## Magi1 Membrane-associated guanylate kinase, WW and PDZ domain-containing protein 1 in Rattus norvegicus

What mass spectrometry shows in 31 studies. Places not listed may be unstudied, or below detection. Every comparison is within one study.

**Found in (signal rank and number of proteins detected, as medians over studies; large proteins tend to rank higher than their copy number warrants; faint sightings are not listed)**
• lateral septum: rank 1100 of 3800 (1 study)
• medial prefrontal cortex: rank 1300 of 4500 (1 study)
• frontal cortex: rank 1500 of 5800 (2 studies, 1200 to 1700)
• medial amygdala: rank 1400 of 4500 (1 study)
• neurointermediate lobe of pituitary: rank 2100 of 7400 (2 studies, 2000 to 2100)
• trigeminal ganglion: rank 1800 of 4800 (1 study)
• spinal cord: rank 2300 of 6200 (3 studies, 1300 to 4000)
• primitive heart tube: rank 2500 of 7100 (1 study)
• cortical neurons: rank 2200 of 4700 (1 study)
• hippocampus: rank 2600 of 6800 (4 studies, 560 to 3400)
• cardiomyocytes: rank 2400 of 5500 (1 study)
• brain: rank 2100 of 3600 (4 studies, 670 to 2200)
• heart: rank 2900 of 6500 (2 studies, 2800 to 3000)
• neocortex: rank 2200 of 3300 (1 study)
• liver: rank 2900 of 5200 (2 studies, 890 to 4900)
• heart primordium: rank 3400 of 7200 (1 study)
• atrial cardiomyocytes: rank 3000 of 4400 (1 study)
• left ventricle: rank 3400 of 5400 (1 study)
• lung: rank 4100 of 7600 (2 studies, 3100 to 5000)
• right atrium: rank 3700 of 5700 (1 study)
• kidney: rank 4400 of 7600 (2 studies, 4200 to 4600)
• INS-1E cells: rank 6200 of 10000 (1 study)

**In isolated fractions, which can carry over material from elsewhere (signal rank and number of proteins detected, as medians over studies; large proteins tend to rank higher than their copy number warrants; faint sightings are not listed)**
• frontal cortex, synaptosomes: rank 1300 of 6700 (1 study)

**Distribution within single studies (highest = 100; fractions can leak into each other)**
• fractions of INS-1E cells: nucleus 100, whole 24, cytoplasm 23, membranes 21

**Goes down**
• neonatal rat ventricular myocytes in culture | Tbx18 transduction vs GFP transduction | 1.4× (n=5)

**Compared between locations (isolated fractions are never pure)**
• Rattus norvegicus INS-1E cells | nucleus vs total lysate | 4.1× higher (n=3)